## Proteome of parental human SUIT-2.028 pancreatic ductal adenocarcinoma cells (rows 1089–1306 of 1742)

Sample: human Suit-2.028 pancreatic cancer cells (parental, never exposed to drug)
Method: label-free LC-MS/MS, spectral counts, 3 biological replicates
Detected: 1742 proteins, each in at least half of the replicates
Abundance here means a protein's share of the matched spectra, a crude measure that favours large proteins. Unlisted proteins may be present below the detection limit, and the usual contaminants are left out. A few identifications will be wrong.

rank	symbol	share (%)	found in
1089	SLC38A2	0.02	3/3
1090	UBE2I	0.02	3/3
1091	CSTF2T	0.02	3/3
1092	WDR77	0.02	2/3
1093	SCAMP3	0.02	2/3
1094	MCM4	0.02	2/3
1095	MRPL4	0.02	3/3
1096	THUMPD1	0.02	3/3
1097	PTRH2	0.02	3/3
1098	ALDH1A3	0.02	3/3
1099	UGP2	0.02	3/3
1100	BZW1	0.02	3/3
1101	UBE2L3	0.02	3/3
1102	HSDL2	0.02	3/3
1103	ACOT7	0.02	3/3
1104	NFU1	0.02	3/3
1105	SRPK1	0.02	3/3
1106	CNPY3	0.02	3/3
1107	ADD1	0.02	3/3
1108	NLN	0.02	3/3
1109	EPS8	0.02	3/3
1110	PRDX4	0.02	3/3
1111	ATXN2L	0.02	3/3
1112	TRA2B	0.02	3/3
1113	SMN1	0.02	3/3
1114	RELA	0.02	3/3
1115	POLDIP2	0.02	3/3
1116	ANP32B	0.02	3/3
1117	MRPL49	0.02	3/3
1118	PIN1	0.02	3/3
1119	DLST	0.02	3/3
1120	FAHD2A	0.02	3/3
1121	PPP1R8	0.02	3/3
1122	TRMT112	0.02	3/3
1123	EDF1	0.02	3/3
1124	ASMTL	0.019	2/3
1125	TOP2B	0.019	2/3
1126	GSTM3	0.019	2/3
1127	OXSR1	0.019	3/3
1128	XPO5	0.019	3/3
1129	CASP8	0.019	3/3
1130	BTF3L4	0.019	3/3
1131	AIP	0.019	3/3
1132	PGRMC2	0.019	3/3
1133	HBS1L	0.019	3/3
1134	QDPR	0.019	2/3
1135	GLS	0.018	2/3
1136	TBL1XR1	0.018	2/3
1137	RPL8	0.018	2/3
1138	HPGD	0.018	2/3
1139	RPL32	0.018	2/3
1140	PPP6R3	0.018	2/3
1141	SRRT	0.018	2/3
1142	ARG1	0.018	2/3
1143	SERPINB1	0.018	2/3
1144	AP3D1	0.018	2/3
1145	PSMD7	0.018	2/3
1146	IFI16	0.018	3/3
1147	AP3B1	0.018	3/3
1148	DNAJC9	0.018	3/3
1149	ERAP1	0.018	3/3
1150	PLBD1	0.018	3/3
1151	AKR1C3	0.018	3/3
1152	TES	0.018	3/3
1153	RALB	0.018	3/3
1154	PKN2	0.018	3/3
1155	PTPA	0.018	3/3
1156	NOL11	0.018	3/3
1157	CFL2	0.018	3/3
1158	COX5B	0.018	3/3
1159	UBE2K	0.018	3/3
1160	TMSB10	0.018	3/3
1161	RPL13A	0.018	3/3
1162	RBM4	0.018	3/3
1163	MRPS14	0.018	3/3
1164	ATXN2	0.018	3/3
1165	EXOSC7	0.018	2/3
1166	WDR36	0.018	2/3
1167	MBOAT7	0.018	3/3
1168	TAP1	0.018	3/3
1169	OCIAD1	0.018	3/3
1170	HNRNPA0	0.018	3/3
1171	BLVRA	0.018	3/3
1172	RALA	0.018	3/3
1173	NUP62	0.018	3/3
1174	STX7	0.018	3/3
1175	DEK	0.018	3/3
1176	NUP107	0.018	3/3
1177	TBCB	0.018	3/3
1178	NIT2	0.018	3/3
1179	SLC25A11	0.018	3/3
1180	LARP4	0.018	3/3
1181	RPS19	0.018	3/3
1182	RFC2	0.018	3/3
1183	NELFE	0.018	3/3
1184	FDPS	0.018	3/3
1185	SDCBP	0.018	3/3
1186	AGFG1	0.018	3/3
1187	ABCD1	0.018	3/3
1188	SORD	0.018	3/3
1189	SYPL1	0.018	3/3
1190	DDX19A	0.018	3/3
1191	CD59	0.018	3/3
1192	ERAP2	0.018	3/3
1193	TMED9	0.018	3/3
1194	SAMM50	0.018	3/3
1195	WDR12	0.018	3/3
1196	SUGP2	0.018	3/3
1197	SEC16A	0.018	2/3
1198	SMC2	0.018	2/3
1199	RTN3	0.018	2/3
1200	PSMB5	0.018	2/3
1201	ISOC1	0.018	3/3
1202	HMGCS1	0.018	2/3
1203	PFN2	0.018	2/3
1204	ME2	0.016	2/3
1205	CLNS1A	0.016	2/3
1206	SEC31A	0.016	2/3
1207	PITRM1	0.016	2/3
1208	ARFGAP1	0.016	2/3
1209	GSS	0.016	2/3
1210	PRPF4	0.016	2/3
1211	ACADSB	0.016	2/3
1212	LGALS7	0.016	2/3
1213	ATP5MF	0.016	3/3
1214	GTF2F1	0.016	3/3
1215	EIF4B	0.016	3/3
1216	SARNP	0.016	3/3
1217	GSTK1	0.016	3/3
1218	ZC3H4	0.016	3/3
1219	DECR1	0.016	3/3
1220	ECPAS	0.016	3/3
1221	CIRBP	0.016	3/3
1222	CUL3	0.016	3/3
1223	PTPN11	0.016	3/3
1224	MRPS35	0.016	3/3
1225	MCMBP	0.016	3/3
1226	MRPS9	0.016	3/3
1227	TP53BP1	0.016	3/3
1228	EXOSC3	0.016	3/3
1229	CYP2S1	0.016	3/3
1230	RRS1	0.016	3/3
1231	GOLGB1	0.016	3/3
1232	FHL1	0.016	3/3
1233	PRKAA1	0.016	3/3
1234	G6PD	0.016	3/3
1235	IGFBP7	0.016	3/3
1236	NEK9	0.016	3/3
1237	MDN1	0.016	3/3
1238	SPR	0.016	2/3
1239	UTRN	0.016	2/3
1240	CSTF3	0.016	2/3
1241	SUPT5H	0.016	2/3
1242	ARPC2	0.016	3/3
1243	RPL31	0.016	3/3
1244	PRPS1	0.016	3/3
1245	RPL24	0.016	3/3
1246	RAD50	0.016	3/3
1247	RBM10	0.016	3/3
1248	CEP170	0.016	3/3
1249	SQSTM1	0.016	3/3
1250	ALDH3A1	0.016	3/3
1251	SNRPE	0.016	3/3
1252	ISG15	0.016	3/3
1253	CLDN1	0.016	3/3
1254	ACTC1/ACTA1	0.016	3/3
1255	NADSYN1	0.016	3/3
1256	DNAJA3	0.016	3/3
1257	ASH2L	0.016	3/3
1258	FKBP11	0.016	3/3
1259	PSMB8	0.016	3/3
1260	NUP214	0.016	3/3
1261	PCCA	0.016	3/3
1262	INPPL1	0.016	3/3
1263	PEX14	0.016	3/3
1264	HTT	0.016	3/3
1265	ACTN2	0.016	3/3
1266	ARFIP1	0.016	3/3
1267	KIFC1	0.016	3/3
1268	TOE1	0.016	3/3
1269	RRAS	0.016	2/3
1270	HMOX2	0.016	2/3
1271	TMX3	0.016	3/3
1272	GORASP2	0.016	3/3
1273	TMOD3	0.016	3/3
1274	PHF5A	0.016	3/3
1275	CNOT1	0.015	2/3
1276	TOMM40	0.015	2/3
1277	ACO1	0.015	2/3
1278	FAM114A1	0.015	2/3
1279	ACOX1	0.015	2/3
1280	ECI1	0.015	2/3
1281	PLRG1	0.015	2/3
1282	FAF2	0.015	2/3
1283	FXR2	0.015	2/3
1284	PC	0.015	2/3
1285	SERPINB9	0.015	2/3
1286	SLIRP	0.015	2/3
1287	COL6A3	0.015	2/3
1288	LGALS3BP	0.015	2/3
1289	PKN1	0.015	2/3
1290	LMO7	0.015	2/3
1291	DERA	0.014	2/3
1292	IFITM3	0.014	2/3
1293	MYO6	0.014	2/3
1294	TSFM	0.014	2/3
1295	SOD2	0.014	2/3
1296	LUC7L3	0.014	2/3
1297	SLC4A7	0.014	2/3
1298	PSMD8	0.014	3/3
1299	ABCC4	0.014	3/3
1300	CDC42BPB	0.014	3/3
1301	DDX50	0.014	3/3
1302	POLR2B	0.014	3/3
1303	AP2A1	0.014	3/3
1304	ECI2	0.014	3/3
1305	CTNNBL1	0.014	3/3
1306	KGD4	0.014	3/3